**Stable HA-VCP expression versus empty vector in uninfected Huh7.5 human hepatoma cells**

Huh7.5 human hepatoma cells were stably transduced with a lentivirus encoding HA-tagged VCP or with an empty vector, and whole-cell lysates were taken from uninfected cultures. VCP, also called p97, is an abundant ATP-driven segregase that pulls ubiquitinated proteins out of membranes and complexes, including during ER-associated degradation.

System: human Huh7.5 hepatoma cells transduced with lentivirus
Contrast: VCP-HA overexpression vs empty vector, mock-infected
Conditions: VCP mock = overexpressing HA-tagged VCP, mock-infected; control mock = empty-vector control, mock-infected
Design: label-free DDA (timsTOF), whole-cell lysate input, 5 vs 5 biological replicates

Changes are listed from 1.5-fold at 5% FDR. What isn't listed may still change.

Of 5204 proteins tested, 1 was higher and none lower in “VCP mock” than in “control mock”.

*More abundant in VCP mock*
VCP (Transitional endoplasmic reticulum ATPase) [P55072]: 4.3×, 5/5 agree.

VCP rises about fourfold over an already high endogenous level.